== Tracheal aspirate proteome of intubated extremely premature human infants without later pulmonary morbidity [1-294 of 589] ==

Tracheal aspirate was collected from mechanically ventilated infants born at 28 weeks' gestation or earlier, at 7–14 days after birth, before they began inhaled nitric oxide and before any late surfactant or sham dosing in a randomized trial. These infants did not go on to have persistent pulmonary morbidity, defined as needing ventilatory support at term and during the first year. Lung fluid from such infants mixes proteins secreted or released by the injured airway and alveolar epithelium with proteins that leak in from blood.

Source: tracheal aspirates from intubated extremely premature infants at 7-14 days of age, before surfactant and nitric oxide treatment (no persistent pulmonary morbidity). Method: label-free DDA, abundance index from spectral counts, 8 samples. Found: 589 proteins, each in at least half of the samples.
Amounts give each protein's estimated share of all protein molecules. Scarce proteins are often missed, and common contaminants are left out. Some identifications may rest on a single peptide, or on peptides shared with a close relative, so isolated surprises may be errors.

Gene,Amount (%)
ALB,7.3
SCGB1A1,1.8
TMSB4X,1.6
IGKC,1.4
ACTB,1.2
ACTG1,1.2
HBA1,1.2
TF,1.2
HBB,0.98
IGHG1,0.98
HBG1,0.95
SERPINA1,0.93
IGLC2,0.93
C3,0.9
ANXA2,0.87
SFTPB,0.87
LCN2,0.83
LYZ,0.82
WFDC2,0.77
H4C1,0.75
PFN1,0.7
NPC2,0.7
ORM1,0.69
AHSG,0.65
ANXA1,0.63
GC,0.61
H2BC12,0.6
GSTP1,0.6
H2BC11,0.59
SFTPA2,0.58
PIGR,0.57
HBD,0.56
IGHG2,0.55
CALM1,0.53
RNASE1,0.53
SLPI,0.53
TFF3,0.51
ICAM1,0.5
YWHAZ,0.49
ENO1,0.48
BPIFB1,0.47
ACTA2,0.47
SCGB3A1,0.47
ANXA5,0.47
IGHG3,0.47
TUBB4B,0.46
APOA1,0.45
PPIA,0.42
S100A11,0.42
CST3,0.4
TUBA1A,0.4
YWHAE,0.4
HBG2,0.4
EZR,0.39
TUBA1B,0.39
TXN,0.39
TAGLN2,0.38
CAPS,0.38
ORM2,0.37
SCGB3A2,0.37
S100A9,0.37
KRT19,0.36
VIM,0.36
TPI1,0.35
PRDX5,0.35
TUBB,0.35
KRT8,0.35
CD59,0.34
FGB,0.34
MYL6,0.34
CFL1,0.34
MSN,0.34
TUBA1C,0.34
LGALS3BP,0.33
CP,0.33
AFP,0.33
ALDOA,0.31
CLIC1,0.31
B2M,0.31
BASP1,0.3
LCP1,0.3
S100A8,0.3
SFTPD,0.3
PRDX1,0.3
TPPP3,0.3
CTSD,0.3
RETN,0.29
GAPDH,0.28
ANXA3,0.28
PKM,0.28
APOH,0.28
HSPA8,0.28
TMSB10,0.28
HSP90AA1,0.28
CPM,0.28
LTF,0.27
S100A10,0.27
LDHB,0.27
SH3BGRL3,0.26
YWHAB,0.26
MPO,0.26
IGHG4,0.26
SERPINA3,0.26
APOE,0.25
ZG16B,0.25
GSN,0.24
CFB,0.24
HSP90AB1,0.24
FGG,0.24
YWHAQ,0.24
AGT,0.23
H1-2,0.23
FABP5,0.23
LDHA,0.22
ACTBL2,0.22
YWHAG,0.22
PGK1,0.22
DBI,0.22
ACTN4,0.22
TUBA8,0.21
AZGP1,0.21
SERPINF1,0.21
TTR,0.21
TUBA4A,0.21
CLU,0.2
TKT,0.2
ARHGDIB,0.2
PPIB,0.2
CFI,0.2
YWHAH,0.2
CSTB,0.19
ANXA4,0.19
CALR,0.19
CTSH,0.19
KRT7,0.19
HSPA5,0.19
A2M,0.19
CFH,0.19
AMBP,0.19
PRDX2,0.18
HSPA1A,0.18
LGALS1,0.18
EEF1A1,0.18
SERPING1,0.18
HPX,0.18
IGLC1,0.18
IGLL5,0.18
FCGBP,0.18
TUBB2A,0.18
TUBB2B,0.17
FOLR1,0.17
EFEMP1,0.17
FSTL1,0.17
GOLM1,0.17
H1-4,0.17
SH3BGRL,0.17
IGHV3-13,0.16
IGFBP2,0.16
MSLN,0.16
IGKV3-20,0.16
CD55,0.16
GDI2,0.16
PGAM1,0.15
H1-5,0.15
CAT,0.15
ACTN1,0.15
SOD1,0.15
NME2,0.15
RDX,0.15
IGFBP7,0.15
TCN1,0.15
TPM4,0.14
PARK7,0.14
PEBP1,0.14
NME1,0.14
SFN,0.14
UBB,0.14
ALDH1A1,0.14
APOA2,0.14
HSPA1B,0.14
QSOX1,0.14
TALDO1,0.14
CIB1,0.13
LUM,0.13
CDC42,0.13
PTMA,0.13
S100A12,0.13
STOM,0.13
LRG1,0.13
ARF3,0.13
MDH1,0.13
TUBB3,0.13
KRT18,0.13
ARHGDIA,0.13
PRDX6,0.13
BPIFA1,0.13
H1-3,0.12
PEBP4,0.12
CAPG,0.12
C4B,0.12
SMIM22,0.12
MYL12B,0.12
H2AC11,0.12
S100P,0.12
NAPSA,0.12
TIMP1,0.12
PGD,0.12
CKB,0.12
MUC5B,0.12
C4A,0.12
MYH9,0.11
GPRC5A,0.11
SELENBP1,0.11
CAP1,0.11
HSPB1,0.11
RAP1B,0.11
DEFA1,0.11
HSP90AB3P,0.11
KNG1,0.11
RBP4,0.11
GSTO1,0.11
AMY1A,0.1
SERPINC1,0.1
TPM3,0.1
CST6,0.1
PSAP,0.1
ABRACL,0.1
CLIC6,0.1
GPI,0.1
IGHA1,0.1
CLEC3B,0.099
IGHV3-23,0.098
CTSC,0.097
CTSB,0.097
A1BG,0.097
ENO2,0.096
F2,0.095
CD9,0.095
DPYSL2,0.094
IGHV1-69,0.094
LGALS3,0.092
LMNA,0.092
HSP90AB2P,0.091
KLK11,0.09
LTA4H,0.089
VCP,0.088
HBE1,0.088
HSPE1,0.088
DMBT1,0.087
CAPZA1,0.086
COTL1,0.085
SDCBP,0.084
PDIA3,0.083
P4HB,0.083
PRTN3,0.08
KCTD12,0.079
APOA4,0.079
HNRNPK,0.078
PSMA5,0.077
ASAH1,0.077
FGA,0.075
PLS3,0.074
HSPA7,0.073
C7,0.073
TUBA4B,0.073
ACTR3,0.072
TSPAN1,0.071
IGKV1D-33,0.071
PROM1,0.071
H2AZ2,0.071
BPIFB2,0.071
H2AZ1,0.071
RAB7A,0.07
IGHA2,0.07
H2AC4,0.07
CNDP2,0.07
GLRX,0.07
C6,0.069
SERPINB1,0.069
EEF2,0.069
IGKV1-5,0.069
PNP,0.069
RPLP2,0.069
HSPA1L,0.068
NHERF1,0.068
FKBP1A,0.067
PSMA7,0.067
DDT,0.067
GNAI2,0.066
ARPC5,0.066
IGLV3-21,0.066
CAPZB,0.066
HNRNPA2B1,0.066
VTN,0.065

Plasma proteins lead the list: albumin, transferrin, immunoglobulins, alpha-1-antitrypsin and complement C3. Airway and alveolar secretory products rank alongside them, including uteroglobin (SCGB1A1), surfactant proteins B and A2, SCGB3A1, WFDC2, lysozyme and antileukoproteinase. Fetal gamma-globin sits near adult hemoglobin chains, so some of the signal reflects blood or free hemoglobin in the airway.